# LOC100810763 (Methyltransferase) in Glycine max [I1K108]

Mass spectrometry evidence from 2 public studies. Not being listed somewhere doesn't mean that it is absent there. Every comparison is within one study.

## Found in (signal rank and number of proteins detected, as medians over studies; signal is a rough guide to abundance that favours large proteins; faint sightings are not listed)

- root — rank 930 of 5500 (1 study)
- radicle — rank 1600 of 3100 (1 study)

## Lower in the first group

- roots including hypocotyl of 4-day-old soybean seedlings, flooding-tolerant mutant line; flooding (2 days) vs non-flooded, in mutant line: 2.2× (n=3)